## nudC – NAD-capped RNA hydrolase NudC, Pseudomonas aeruginosa

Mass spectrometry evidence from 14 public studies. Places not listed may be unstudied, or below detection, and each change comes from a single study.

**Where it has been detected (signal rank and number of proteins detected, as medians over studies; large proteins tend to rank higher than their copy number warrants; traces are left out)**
pellicle biofilm  no. 1000 of 1800 (1 study)
cultured cells  no. 1700 of 2900 (12 studies, middle half 1500 to 2000)
cultured cells (Pseudomonas aeruginosa with Pseudomonas phage phiKZ)  no. 2000 of 3000 (2 studies, 1900 to 2200)
intracellular in epithelial cells (Pseudomonas aeruginosa with Homo sapiens)  no. 2900 of 4200 (1 study)

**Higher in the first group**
nutrient-replete growth vs 48 h nitrogen starvation, in Pseudomonas aeruginosa UCBPP-PA14 cells in MOPS minimal medium: 1.5× (n=4)